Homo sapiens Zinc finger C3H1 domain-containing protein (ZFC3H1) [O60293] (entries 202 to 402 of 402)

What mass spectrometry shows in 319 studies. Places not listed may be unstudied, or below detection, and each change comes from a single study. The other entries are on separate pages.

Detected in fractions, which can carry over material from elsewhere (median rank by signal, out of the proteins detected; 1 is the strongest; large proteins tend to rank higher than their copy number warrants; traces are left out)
HEK293 cells, chromatin [#1300 of 4500 (1 study)]

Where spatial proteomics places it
nucleus [U2OS cells, NCI-H1568 cells, NCI-H1975 cells, NCI-H2009 cells, NCI-H727 cells, Flp-In 293 cells, HEK293 cells]
high-density nucleosol, including ribosome [HCC827 cells, MCF7 cells, NCI-H322 cells, U251 cells]

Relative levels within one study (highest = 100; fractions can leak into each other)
T47D cells 100, HCC38 cells 88, HCC1143 cells 77, SUM149PT cells 68, down to BT-20 cells 54
induced pluripotent stem cells 100, embryoid bodies 92, foreskin fibroblasts 51
HT-29 cells 100, induced pluripotent stem cells 98, RKO cells 48
KYSE-270 cells 100, SU.86.86 cells 63, COR-L24 cells 31, TT cells 20
induced pluripotent stem cells 100, iPSC-derived endothelial cells 32, HUVEC 21
HEK293T cells 100, HCT116 cells 76, RPE1 cells 59, U2OS cells 58
K562 cells 100, SK-MEL-2 cells 94, A431 cells 68, Jurkat cells 64, down to MCF7 cells 27
K562 cells 100, HEK293 cells 36, Jurkat cells 27, U2OS cells 7, down to LNCaP cells 1
K562 cells 100, NOMO-1 cells 40, MOLM-16 cells 35
fractions of HEK293T cells: SEC61b-positive ER membrane vesicles 100, microsomes 45, whole 29

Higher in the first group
human FreeStyle 293-F (HEK293) suspension cells | AAV5 triple transfection (72 h) vs mock transfection | 1.9-fold (n=3)
human induced pluripotent stem cells 201B7 vs human dermal fibroblasts HDF1388 in culture | iPSC 201B7 vs parental dermal fibroblasts | 3.5-fold (n=3)
human Ff-I01 iPSCs differentiated into hepatocyte-like cells in 2D culture | day 7 of differentiation vs day 0 iPSCs | 1.7-fold (n=3)
human Ff-I01 iPSCs differentiated into hepatocyte-like cells in 2D culture | day 9 of differentiation vs day 0 iPSCs | 1.5-fold (n=3)
human K029A melanoma cells | chronic BRAF-inhibitor resistant vs parental, both DMSO-treated | 1.5-fold (n=3)
soluble nuclear fraction of human MB135 myoblasts with inducible PABPN1 Ala16 | doxycycline-induced expanded PABPN1 (Ala16) vs vehicle | 3.9-fold (n=3)
human MCF7 breast cancer cells | STARD7 shRNA knockdown vs control shRNA | 2.1-fold (n=3)
human PaTu-8902 pancreatic cancer cells | 5 uM brequinar (7 days) vs DMSO | 1.6-fold (n=3)
laser-microdissected cells from formalin-fixed prostate tissue of a patient with signet ring cell carcinoma | signet ring carcinoma cells vs non-cancerous epithelial cells | quantified only in signet ring cells (n=3)
human SKOV3-IP1 ovarian cancer cells | 500 nM decitabine vs untreated | 2.1-fold (n=3)
human SW620 colorectal adenocarcinoma cells vs human SW480 colorectal adenocarcinoma cells | SW620 vs SW480 cells | 1.3-fold (n=3)
human U937 promonocytic cells | DON vs untreated | 1.3-fold (n=3)

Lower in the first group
human 22Rv1 prostate cancer cells vs human RWPE-1 benign prostate epithelial cells | 22Rv1 prostate cancer cells vs benign RWPE-1 cells, both in MEM | 1.8-fold (n=3)
human A375 melanoma cells | CR-1-31-B (10 nM, 36 h) vs DMSO | 1.6-fold (n=4)
BRAF-inhibitor-resistant human A375R melanoma cells selected with PLX4032 | CR-1-31-B (10 nM, 36 h) vs DMSO | 1.5-fold (n=4)
cultured human cells | STM METTL3 inhibitor vs DMSO | 1.4-fold (n=4)
human DU145 prostate cancer cells | menadione vs untreated | 1.6-fold (n=4)
FACS-sorted erythroid cells from in vitro differentiation of human CD34+ hematopoietic stem and progenitor cells | orthochromatic stage vs polychromatophilic stage | 4.5-fold (n=4)
human GSC456 glioblastoma stem cells | YRDC knockdown vs control knockdown, both in high threonine medium | 1.4-fold (n=4)
human HCT-116 colon cancer cells | CB039 (24 h) vs DMSO | 2.1-fold (n=4)
human HCT-116 colon cancer cells | CB093 (24 h) vs DMSO | 1.6-fold (n=4)
human HCT116 cells with auxin-inducible degron-tagged UPF1 | auxin-induced UPF1 depletion (24 h) vs DMSO | 1.6-fold (n=4)
human HCT116 cells | indisulam (24 h) vs DMSO | 2.3-fold (n=6)
human HEK293T cells | chronic heat stress 39 °C for 4 days vs 37 °C, Hsp90α knockout | 1.5-fold (n=3)
FBXO31-knockout human HEK293T cells carrying Shield-1-inducible DD-FLAG-FBXO31 | FBXO31 D334N vs wild-type FBXO31, both induced with Shield-1 for 12 h | 1.4-fold (n=3)
human HEK293T cells | cysteine-free medium vs complete medium (24 h) | 1.5-fold (n=4)
human HEK293T cells | MG132 vs DMSO in cysteine-free medium | 1.5-fold (n=4)
human HMC3 microglial cells | narciclasine (24 h) vs DMSO | 1.7-fold (n=3)
human HMC3 microglial cells | Torin2 (24 h) vs DMSO | 1.7-fold (n=3)
human HT29 colorectal cancer cells | PHD2 and GSTP1 double knockout vs control | 1.6-fold (n=3)
human Huh7.5 hepatoma cells transduced with lentivirus | Zika virus infection vs mock, in empty-vector control cells | 3-fold (n=4)
proliferative early-passage human IMR90 lung fibroblasts | Inflachromene (5 days) vs untreated | 1.5-fold (n=3)
proliferative early-passage human IMR90 lung fibroblasts | DMAG-17 (3 days) vs untreated | 2.1-fold (n=3)
induced hepatocytes differentiated from human iPSCs in culture vs human induced pluripotent stem cells | induced hepatocytes vs iPSCs, both control | 2.1-fold (n=5)
H9 human embryonic stem cells differentiating into induced neurons by NGN2 induction | day 1 vs day 0 of neuronal differentiation | 1.4-fold (n=2)
H9 human embryonic stem cells differentiating into induced neurons by NGN2 induction | day 2 vs day 0 of neuronal differentiation | 1.6-fold (n=2)
H9 human embryonic stem cells differentiating into induced neurons by NGN2 induction | day 4 vs day 0 of neuronal differentiation | 1.5-fold (n=2)
H9 human embryonic stem cells differentiating into induced neurons by NGN2 induction | day 6 vs day 0 of neuronal differentiation | 1.9-fold (n=2); this study has 3 more such comparisons
human iPSC-derived cells carrying doxycycline-inducible NGN2, cultured feeder-free | day 7 of neuronal induction vs undifferentiated iPSCs | 2.6-fold (n=3)
human iPSC-derived cells carrying doxycycline-inducible NGN2, cultured feeder-free | day 14 of neuronal induction vs undifferentiated iPSCs | 2.7-fold (n=3)
human iPSC-derived endothelial cells vs human induced pluripotent stem cells | iPSC-derived endothelial cells (day 21) vs undifferentiated iPSCs | 2.7-fold (n=3)
human KOLF2.1J iPSCs differentiated into neurons in culture | day 7 of neuronal differentiation vs undifferentiated iPSCs | 2.4-fold (n=5)
human KOLF2.1J iPSCs differentiated into neurons in culture | day 10 of neuronal differentiation vs undifferentiated iPSCs | 3.9-fold (n=5)
human KOLF2.1J iPSCs differentiated into neurons in culture | day 14 of neuronal differentiation vs undifferentiated iPSCs | 2.6-fold (n=5)
human KOLF2.1J iPSCs differentiated into neurons in culture | day 21 of neuronal differentiation vs undifferentiated iPSCs | 2.4-fold (n=5)
human KOLF2.1J iPSCs differentiated into neurons in culture | day 28 of neuronal differentiation vs undifferentiated iPSCs | 2.7-fold (n=5)
NP-40-soluble proteins of human K562 cells | heat shock (0 h recovery) vs mock shock | 1.6-fold (n=3)
NP-40-soluble proteins of human K562 cells | heat shock (1 h recovery) vs mock shock | 1.4-fold (n=3)
NP-40-soluble proteins of human K562 cells | heat shock (3 h recovery) vs mock shock | 1.5-fold (n=3)
human LM3 hepatocellular carcinoma cells | MALAT1 knockdown vs negative control | 2.1-fold (n=3)
human LNCaP prostate cancer cells vs human RWPE-1 benign prostate epithelial cells | LNCaP prostate cancer cells vs benign RWPE-1 cells, both in MEM | 3-fold (n=3)
human MCF7 breast cancer cells | long-term estrogen-deprived (LTED) vs parental, both serum-starved and unstimulated | 1.8-fold (n=3)
human MCF7 breast cancer cells | tamoxifen-resistant (TAMR) vs parental, both serum-starved and unstimulated | 1.5-fold (n=3)
human MCF7 breast cancer cells | long-term estrogen-deprived (LTED) cells in their own estrogen-free medium vs parental cells in normal medium | 2.1-fold (n=3)
human MCF7 breast cancer cells | tamoxifen-resistant (TAMR) cells with 4-hydroxytamoxifen vs parental cells in normal medium | 1.5-fold (n=3)
human MCF7 breast cancer cells | long-term estrogen deprivation vs parental regular medium | 2.4-fold (n=3)
human MDA-MB-231 breast cancer cells | palbociclib (7 days) vs DMSO, in serum-containing medium | 1.4-fold (n=2)
human MDA-MB-231 breast cancer cells | palbociclib (7 days) vs DMSO, serum-free medium for the last 24 h | 1.3-fold (n=3)
human PANC-1 pancreatic cancer cells | RMC-7977 (168 h) vs DMSO | 1.6-fold (n=3)
human PC3 prostate cancer cells vs human RWPE-1 benign prostate epithelial cells | PC3 prostate cancer cells vs benign RWPE-1 cells, both in MEM | 1.8-fold (n=3)
human PSN1 pancreatic cancer cells | JNJ-64619178 plus indisulam (96 h) vs DMSO | 1.5-fold (n=8)
human RD embryonal rhabdomyosarcoma cells | STAU1 knockdown vs control | 2.6-fold (n=3)
human SU-DHL-6 diffuse large B cell lymphoma cells | DOT1L inhibitor plus EZH2 inhibitor vs DMSO | 1.9-fold (n=4)
human WI-38 fibroblast cells | aging vs control | 1.5-fold

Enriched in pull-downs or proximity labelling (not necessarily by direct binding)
streptavidin pull-downs of biotinylated proteins from human A549 cells expressing BRD9-TurboID vs streptavidin pull-downs of biotinylated proteins from human A549 cells expressing mCherry-TurboID | BRD9-TurboID vs mCherry-TurboID control | 7.1-fold (n=3)
streptavidin pull-downs of BN2-labeled proteins from human cells with doxycycline-inducible APEX2-ILK | APEX2-ILK induced vs not induced | 2.4-fold (n=3)
streptavidin BioID pull-downs from human HEK293 T-REx Flp-In cells | BirA*-ALKBH5 pull-down vs BirA* alone | 4.1-fold (n=3)
BioID proximity-labeling pull-downs from human Flp-In T-REx 293 cells | BirA-ADAR1 p110 vs BirA-GFP, both poly(I:C) treated | quantified only in p110 poly(I:C) (n=3)
chromatin immunoprecipitates from doxycycline-induced human H9-TCF7L1 embryonic stem cells | anti-FLAG (FLAG-TCF7L1) pull-down vs IgG control | quantified only in FLAG-TCF7L1 (n=3)
endogenous immunopurifications from human HEK293A cells | YAP1 antibody IP in parental cells vs YAP1 antibody IP in YAP1 knockout cells | 2.6-fold (n=3)
streptavidin pull-downs from human HEK293T cells transiently expressing BirA* fusion proteins | BirA*-CoREST1 pull-down vs BirA*-NLS | 3.4-fold (n=3)
anti-GFP chromatin pull-downs from human HEK293T cells with doxycycline-induced GFP-tagged protein | ZBTB11-GFP pull-down vs GFP alone | quantified only in ZBTB11-GFP (n=2)
BioID proximity-labelled proteins from human T-REx HEK293 cells | NS5 BioID vs negative control | 9.3-fold (n=4)
streptavidin pull-downs from human U2OS Flp-In T-REx cells expressing TurboID fusions, induced with tetracycline for 24 h | TurboID-TAp53β pull-down vs TurboID alone | 2.9-fold (n=3)
streptavidin pull-downs from human U2OS Flp-In T-REx cells expressing TurboID fusions, induced with tetracycline for 24 h | TurboID-TAp53γ pull-down vs TurboID alone | 2.1-fold (n=3)
streptavidin pull-downs from human U2OS Flp-In T-REx cells expressing TurboID fusions, induced with tetracycline for 24 h | TurboID-Δ133p53α pull-down vs TurboID alone | 2.5-fold (n=3)
streptavidin pull-downs from human U2OS Flp-In T-REx cells expressing TurboID fusions, induced with tetracycline for 24 h | TurboID-Δ133p53β pull-down vs TurboID alone | 3-fold (n=3)

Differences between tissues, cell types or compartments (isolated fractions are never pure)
Homo sapiens CD4+ T cells | nucleus vs cytosol, resting cells | 2.8-fold higher (n=3)
Homo sapiens | fibroblasts vs iPSCs | 2-fold lower (n=3)
Homo sapiens | foreskin fibroblasts vs HS980 embryonic stem cells | 1.3-fold lower (n=3)
Homo sapiens foreskin fibroblasts | nuclear vs cytoplasmic fraction, mock-infected | quantified only in Nucleus mock (n=3)
Homo sapiens HEK293F cells | nuclear fraction vs cytoplasmic fraction | 12-fold higher (n=4)
human HEK293T cells expressing cleavable epitope-tagged SEC61b | microsomes vs cell lysate | 1.4-fold higher (n=3)
Homo sapiens | HUVECs vs iPSCs | 4.7-fold lower (n=3)
Homo sapiens | RKO cells vs iPSCs | 2-fold lower (n=3)

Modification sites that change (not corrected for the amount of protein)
K1071 acetylation (O60293): human HAP1 cells | HDAC3 knockout with catalytically inactive HDAC3 vs wild type | 1.4-fold higher (n=3)
S1046 phosphorylation (O60293): human BL-2 Burkitt lymphoma cells | 30 min anti-IgM stimulation vs unstimulated, both with DMSO solvent | 1.9-fold higher (n=2)
S1046 phosphorylation (O60293): human BT-474 cells | 10% serum (10 min) vs untreated | 1.7-fold higher (n=4)
S1046 phosphorylation (O60293): human cardiac myocytes (HCM) in culture | 10% serum (10 min) vs untreated | 2.6-fold higher (n=4)
S1046 phosphorylation (O60293): human DLD-1 cells | 10% serum (10 min) vs untreated | 3.5-fold higher (n=4)
S1046 phosphorylation (O60293): human HaCaT cells | 10% serum (10 min) vs untreated | 5.4-fold higher (n=4)
S1046 phosphorylation (O60293): human HepG2 cells | 10% serum (10 min) vs untreated | 2.2-fold higher (n=4)
S1046 phosphorylation (O60293): human MCF7 breast cancer cells | long-term estrogen-deprived (LTED) vs parental, both serum-starved and unstimulated | 4.3-fold lower (n=3)
S1046 phosphorylation (O60293): human MIA PaCa-2 cells | 10% serum (10 min) vs untreated | 2.1-fold higher (n=4)
S1046 phosphorylation (O60293): human ML-1 cells | 10% serum (10 min) vs untreated | 2-fold higher (n=4)
S1046 phosphorylation (O60293): human PANC-1 pancreatic carcinoma cells | vvDD-IL2 vaccinia virus infection vs mock | 1.6-fold higher (n=4)
S1046 phosphorylation (O60293): human RPE-1 retinal pigment epithelial cells | kinase-dead DYRK1A(K188R)-SFB vs wild-type DYRK1A-SFB overexpression | 2.3-fold higher (n=4)
S121 phosphorylation (O60293): human BL-2 Burkitt lymphoma cells | 30 min anti-IgM stimulation vs unstimulated, both with DMSO solvent | 1.4-fold higher (n=2)
S1303 phosphorylation (O60293): human 59M ovarian cancer cells | CT45 siRNA vs control siRNA, untreated | 1.8-fold higher (n=4)
S1303 phosphorylation (O60293): human 59M ovarian cancer cells | CT45 siRNA vs control siRNA, carboplatin | 1.8-fold higher (n=4)
S1303 phosphorylation (O60293): human NCI-H358 lung cancer cells | MRTX1257 (24 h) vs DMSO | 1.4-fold higher (n=4)
S1303 phosphorylation (O60293): human OVCAR5 ovarian cancer cells | cisplatin for 24 h vs untreated, V5 control cells | 3-fold higher (n=4)
S1303 phosphorylation (O60293): human OVCAR5 ovarian cancer cells | cisplatin for 24 h vs untreated, V5-CT45 cells | 3.9-fold higher (n=4)
S1303 phosphorylation (O60293): human SW-480 colorectal adenocarcinoma cells | LB-100 (4 µM, 12 h) vs untreated | 1.7-fold lower (n=4)
S1304 phosphorylation (O60293): human 59M ovarian cancer cells | CT45 siRNA vs control siRNA, untreated | 1.8-fold higher (n=4)
S1304 phosphorylation (O60293): human 59M ovarian cancer cells | CT45 siRNA vs control siRNA, carboplatin | 1.8-fold higher (n=4)
S1304 phosphorylation (O60293): human OVCAR5 ovarian cancer cells | cisplatin for 24 h vs untreated, V5 control cells | 3.8-fold higher (n=4)
S1304 phosphorylation (O60293): human OVCAR5 ovarian cancer cells | cisplatin for 24 h vs untreated, V5-CT45 cells | 4.6-fold higher (n=4)
S15 phosphorylation (O60293): human pluripotent stem cells differentiating into cerebral organoids | 8 days vs 0 min of differentiation | 1.8-fold higher (n=4)
S194 phosphorylation (O60293): human DLD-1 cells | 10% serum (10 min) vs untreated | 20-fold lower (n=4)
S194 phosphorylation (O60293): human ML-1 cells | 10% serum (10 min) vs untreated | 8.7-fold lower (n=4)
S271 phosphorylation (O60293): human PANC-1 pancreatic carcinoma cells | vvDD-IL2 vaccinia virus infection vs mock | 1.7-fold higher (n=4)
S28 phosphorylation (O60293): human liver cancer cells | PIM3 overexpression vs control | 2-fold lower (n=3)
S352 phosphorylation (O60293): human A549 cells | HBSS starvation (1 h) vs fed DMEM | 2.3-fold higher (n=6)
S352 phosphorylation (O60293): human BL-2 Burkitt lymphoma cells | 30 min anti-IgM stimulation vs unstimulated, both with DMSO solvent | 2.1-fold higher (n=2)
S352 phosphorylation (O60293): human BT-474 cells | 10% serum (10 min) vs untreated | 5.5-fold higher (n=4)
S352 phosphorylation (O60293): human cardiac myocytes (HCM) in culture | 10% serum (10 min) vs untreated | 3-fold higher (n=4)
S352 phosphorylation (O60293): human DLD-1 cells | 10% serum (10 min) vs untreated | 5.9-fold higher (n=4)
S352 phosphorylation (O60293): human NCI-H358 lung cancer cells | MRTX1257 (24 h) vs DMSO | 1.7-fold lower (n=4)
S352 phosphorylation (O60293): human NCI-H358 lung cancer cells | MRTX1257 (72 h) vs DMSO | 1.5-fold lower (n=4)
S352 phosphorylation (O60293): human HaCaT cells | 10% serum (10 min) vs untreated | 6.6-fold higher (n=4)
S352 phosphorylation (O60293): human HCT116 cells | Salmonella infection (30 min) vs uninfected | 3.9-fold higher (n=3)
S352 phosphorylation (O60293): human HCT116 cells | Salmonella infection (2 h) vs uninfected | 2.6-fold higher (n=3)
S352 phosphorylation (O60293): human HCT116 cells | Salmonella infection for 2 h vs 30 min | 1.5-fold lower (n=3)
S352 phosphorylation (O60293): human HepG2 cells | 10% serum (10 min) vs untreated | 2.1-fold higher (n=4)
S352 phosphorylation (O60293): human HMEC-1 microvascular endothelial cells | cardiac progenitor cell EVs (30 min) vs PBS | 1.7-fold higher (n=3)
S352 phosphorylation (O60293): human HMEC-1 microvascular endothelial cells | calcium ionophore-derived EVs (30 min) vs PBS | 1.7-fold higher (n=3)
S352 phosphorylation (O60293): human liver cancer cells | PIM3 overexpression vs control | 1.8-fold lower (n=3)
S352 phosphorylation (O60293): human MIA PaCa-2 cells | 10% serum (10 min) vs untreated | 2.2-fold higher (n=4)
S352 phosphorylation (O60293): human ML-1 cells | 10% serum (10 min) vs untreated | 2.2-fold higher (n=4)
S352 phosphorylation (O60293): human OVCAR5 ovarian cancer cells | cisplatin for 24 h vs untreated, V5 control cells | 1.9-fold lower (n=4)
S352 phosphorylation (O60293): human PANC-1 pancreatic carcinoma cells | vvDD-IL2 vaccinia virus infection vs mock | 1.8-fold higher (n=4)
S352 phosphorylation (O60293): human skin-derived mast cells cultured from skin | SCF (8 min) vs untreated | 2.1-fold higher (n=3)
S352 phosphorylation (O60293): human skin-derived mast cells cultured from skin | SCF (30 min) vs untreated | 2.5-fold higher (n=3)
S352 phosphorylation (O60293): human skin-derived mast cells cultured from foreskin tissue | SCF (8 min) vs untreated | 2.1-fold higher (n=3)
S352 phosphorylation (O60293): human skin-derived mast cells cultured from foreskin tissue | SCF (30 min) vs untreated | 2.5-fold higher (n=3)
S352 phosphorylation (O60293): human SW-480 colorectal adenocarcinoma cells | LB-100 (4 µM, 12 h) vs untreated | 2.2-fold higher (n=4)
S352 phosphorylation (O60293): human U2OS osteosarcoma cells | ionizing irradiation vs untreated, RNA-Bee lysis | 2.2-fold higher (n=3)
S352 phosphorylation (O60293): human WM239a melanoma cells stably expressing BRAF V600E | trametinib (1 µM, 2 h) vs DMSO | 5.2-fold lower (n=4)
S42 phosphorylation (O60293): human HaCaT cells | 10% serum (10 min) vs untreated | 56-fold higher (n=4)
S42 phosphorylation (O60293): human ML-1 cells | 10% serum (10 min) vs untreated | 6.4-fold higher (n=4)
S502 phosphorylation (O60293): human HaCaT cells | 10% serum (10 min) vs untreated | 3.9-fold higher (n=4)
S502 phosphorylation (O60293): human SW-480 colorectal adenocarcinoma cells | LB-100 (4 µM, 12 h) vs untreated | 2.1-fold lower (n=4)
S502 phosphorylation (O60293): human SW837 colorectal cancer cells | MRTX1257 (72 h) vs DMSO | 1.9-fold lower (n=4)
S510 phosphorylation (O60293): human BL-2 Burkitt lymphoma cells | 30 min anti-IgM stimulation vs unstimulated, both with DMSO solvent | 1.3-fold higher (n=2)
S651 phosphorylation (O60293): human pancreatic ductal adenocarcinoma cells | copanlisib (24 h) vs vehicle control (24 h) | 1.6-fold higher (n=3)
S651 phosphorylation (O60293): human pancreatic ductal adenocarcinoma cells | copanlisib plus subasumstat (24 h) vs vehicle control (24 h) | 1.5-fold higher (n=3)
S655 phosphorylation (O60293): human MCF7 breast cancer cells | long-term estrogen-deprived (LTED) vs parental, both serum-starved and unstimulated | 3.4-fold lower (n=3)
S655 phosphorylation (O60293): human RPE-1 retinal pigment epithelial cells | DYRK1A(WT)-SFB overexpression vs parental | 1.7-fold higher (n=4)
S655 phosphorylation (O60293): human RPE-1 retinal pigment epithelial cells | kinase-dead DYRK1A(K188R)-SFB vs wild-type DYRK1A-SFB overexpression | 2-fold lower (n=4)
S726 phosphorylation (O60293): human BL-2 Burkitt lymphoma cells | 30 min anti-IgM stimulation vs unstimulated, both with DMSO solvent | 1.7-fold higher (n=2)
S726 phosphorylation (O60293): human PANC-1 pancreatic carcinoma cells | vvDD-IL2 vaccinia virus infection vs mock | 1.3-fold higher (n=4)
S805 phosphorylation (O60293): human BL-2 Burkitt lymphoma cells | 30 min anti-IgM stimulation vs unstimulated, both with DMSO solvent | 1.5-fold lower (n=2)
S805 phosphorylation (O60293): human cardiac myocytes (HCM) in culture | 10% serum (10 min) vs untreated | 22-fold lower (n=4)
S805 phosphorylation (O60293): human DLD-1 cells | 10% serum (10 min) vs untreated | 120-fold lower (n=4)
S805 phosphorylation (O60293): human ML-1 cells | 10% serum (10 min) vs untreated | 1.6-fold lower (n=4)
S809 phosphorylation (O60293): human A549-ACE2 cells | SARS-CoV-2 infection (24 h) vs mock | 1.7-fold lower (n=3)
S809 phosphorylation (O60293): human Jurkat T cells | activation for 18 h vs unstimulated | 1.7-fold lower (n=3)
S809 phosphorylation (O60293): human MIA PaCa-2 cells | 10% serum (10 min) vs untreated | 34-fold higher (n=4)
S809 phosphorylation (O60293): human OVCAR5 ovarian cancer cells | cisplatin for 24 h vs untreated, V5 control cells | 2.8-fold higher (n=4)
S809 phosphorylation (O60293): human OVCAR5 ovarian cancer cells | cisplatin for 24 h vs untreated, V5-CT45 cells | 5.1-fold higher (n=4)
S809 phosphorylation (O60293): human RPE-1 retinal pigment epithelial cells | DYRK1A(WT)-SFB overexpression vs parental | 2.1-fold lower (n=4)
S809 phosphorylation (O60293): human RPE-1 retinal pigment epithelial cells | kinase-dead DYRK1A(K188R)-SFB vs wild-type DYRK1A-SFB overexpression | 1.9-fold higher (n=4)
S948 phosphorylation (O60293): human BL-2 Burkitt lymphoma cells | 30 min anti-IgM stimulation vs unstimulated, both with DMSO solvent | 2.6-fold lower (n=2)
S948 phosphorylation (O60293): human ML-1 cells | 10% serum (10 min) vs untreated | 13-fold higher (n=4)
S949 phosphorylation (O60293): human 59M ovarian cancer cells | CT45 siRNA vs control siRNA, untreated | 1.6-fold higher (n=4)
S949 phosphorylation (O60293): human BL-2 Burkitt lymphoma cells | 30 min anti-IgM stimulation vs unstimulated, both with DMSO solvent | 1.6-fold lower (n=2)
S949 phosphorylation (O60293): FACS-sorted erythroid cells from in vitro differentiation of human CD34+ hematopoietic stem and progenitor cells | orthochromatic stage vs polychromatophilic stage | 4.6-fold lower (n=4)
S949 phosphorylation (O60293): human SW-480 colorectal adenocarcinoma cells | LB-100 (4 µM, 12 h) vs untreated | 1.6-fold lower (n=4)
S949 and/or S953 phosphorylation (O60293): human RPE1 epithelial cells | DYRK1B-SFB overexpression (doxycycline, 36 h) vs DYRK1B control line | 1.5-fold lower (n=2)
S952 phosphorylation (O60293): FACS-sorted erythroid cells from in vitro differentiation of human CD34+ hematopoietic stem and progenitor cells | orthochromatic stage vs polychromatophilic stage | 4.9-fold lower (n=4)
S952 phosphorylation (O60293): human PANC-1 pancreatic carcinoma cells | vvDD-IL2 vaccinia virus infection vs mock | 1.3-fold lower (n=4)
S952 phosphorylation (O60293): human U251 glioblastoma cells | 10 µM ALGERNON (72 h) vs untreated | 1.8-fold higher (n=4)
S953 phosphorylation (O60293): human BL-2 Burkitt lymphoma cells | 30 min anti-IgM stimulation vs unstimulated, both with DMSO solvent | 2.7-fold lower (n=2)
S953 phosphorylation (O60293): human MIA PaCa-2 cells | 10% serum (10 min) vs untreated | 11-fold lower (n=4)
S953 phosphorylation (O60293): human PANC-1 pancreatic carcinoma cells | vvDD-IL2 vaccinia virus infection vs mock | 1.4-fold lower (n=4)
S958 phosphorylation (O60293): human HaCaT cells | 10% serum (10 min) vs untreated | 190-fold higher (n=4)
T1333 phosphorylation (O60293): human SU-DHL-4 cells | additional 10% serum (10 min) vs untreated | 11-fold higher (n=4)
T309 phosphorylation (O60293): human PANC-1 pancreatic carcinoma cells | vvDD-IL2 vaccinia virus infection vs mock | 1.6-fold lower (n=4)
T727 phosphorylation (O60293): human HaCaT cells | 10% serum (10 min) vs untreated | 21-fold higher (n=4)
T766 phosphorylation (O60293): human BL-2 Burkitt lymphoma cells | 30 min anti-IgM stimulation vs unstimulated, both with DMSO solvent | 1.5-fold higher (n=2)
T766 phosphorylation (O60293): human cardiac myocytes (HCM) in culture | 10% serum (10 min) vs untreated | 3.1-fold higher (n=4)
T766 phosphorylation (O60293): human DLD-1 cells | 10% serum (10 min) vs untreated | 1.6-fold higher (n=4)
T766 phosphorylation (O60293): human HMEC-1 microvascular endothelial cells | cardiac progenitor cell EVs (30 min) vs PBS | 1.9-fold higher (n=3)
T766 phosphorylation (O60293): human PANC-1 pancreatic carcinoma cells | vvDD-IL2 vaccinia virus infection vs mock | 1.6-fold higher (n=4)
T766 phosphorylation (O60293): human retinal pigment epithelial cells | USP7 inhibitor (2 h) vs untreated | 1.5-fold higher (n=3)
T766 phosphorylation (O60293): human retinal pigment epithelial cells | USP7 inhibitor (4 h) vs untreated | 1.4-fold higher (n=2)
T766 phosphorylation (O60293): human RPE1 epithelial cells | DYRK1B-SFB overexpression (doxycycline, 36 h) vs DYRK1B control line | 1.6-fold lower (n=2)